# Cell division cycle and apoptosis regulator 1 (CCAR1) in Gallus gallus

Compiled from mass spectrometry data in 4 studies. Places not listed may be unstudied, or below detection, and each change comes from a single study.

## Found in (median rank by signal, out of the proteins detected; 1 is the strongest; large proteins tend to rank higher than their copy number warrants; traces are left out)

• DT40 cells	#680 of 4100 (1 study)
• brain	#1300 of 6300 (1 study)
• embryonic fibroblasts	#920 of 2300 (1 study)
• liver	#2200 of 5300 (1 study)

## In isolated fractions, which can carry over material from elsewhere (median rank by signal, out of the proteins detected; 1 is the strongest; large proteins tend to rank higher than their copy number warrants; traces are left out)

• DT40 cells, chromatin	#210 of 4200 (1 study)